Xylem sap proteome of susceptible tomato co-inoculated with Fusarium oxysporum Fo47 and f. sp. lycopersici versus mock

Susceptible tomato plants (cv. C32) were root-inoculated either with water or with a mixture of the endophyte Fusarium oxysporum Fo47 and the wilt pathogen F. oxysporum f. sp. lycopersici (Fol), and xylem sap was collected two weeks later. Fo47 protects plants against Fol, so co-inoculated plants stay largely free of disease even though the pathogen colonizes their vessels. This is called endophyte-mediated resistance.

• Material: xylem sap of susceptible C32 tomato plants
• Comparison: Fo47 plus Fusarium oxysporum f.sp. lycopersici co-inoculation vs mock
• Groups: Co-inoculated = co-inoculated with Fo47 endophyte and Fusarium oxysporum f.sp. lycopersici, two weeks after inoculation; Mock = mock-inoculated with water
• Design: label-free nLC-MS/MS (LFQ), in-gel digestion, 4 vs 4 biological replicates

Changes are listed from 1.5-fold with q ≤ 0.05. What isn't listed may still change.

Of 339 proteins tested, 8 were higher and 2 lower in “Co-inoculated” than in “Mock”.

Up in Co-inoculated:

| id | description | factor | same direction in |
| --- | --- | --- | --- |
| K4BBH7 | Uncharacterized protein | 43x | 4/4 |
| P69B | P69B protein | 11x | 4/4 |
| Q01412 | Glucan endo-1,3-beta-glucosidase A | 11x | 4/4 |
| PR1B1 | Pathogenesis-related leaf protein 6 | 7.8x | 4/4 |
| K4D2M7 | Uncharacterized protein | 6.8x | 4/4 |
| TD2 | Threonine dehydratase 2 biosynthetic, chloroplastic | 6.1x | 4/4 |

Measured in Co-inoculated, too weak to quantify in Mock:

| gene name | accession | protein name | replicates detected |
| --- | --- | --- | --- |
| FOXG_14258 | A0A0C4DHX8 | Putative oxidoreductase | 4/4 |
| KATG | A0A0J9W9G5 | Catalase-peroxidase | 4/4 |

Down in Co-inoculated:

| gene or accession | name | factor | same direction in |
| --- | --- | --- | --- |
| K4BF33 | Uncharacterized protein | 5.3x | 4/4 |
| TAP1 | Suberization-associated anionic peroxidase 1 | 2.8x | 4/4 |

The increases are dominated by defence proteins: a beta-glucanase, beta-1,3-glucanase A, the P69B subtilisin-like protease and a PR-1-type protein, together with threonine dehydratase 2, a jasmonate-induced anti-herbivore enzyme. Two Fol proteins, an oxidoreductase and a catalase-peroxidase, are detected in co-inoculated sap but not in mock sap, consistent with the pathogen being present in the vessels despite resistance.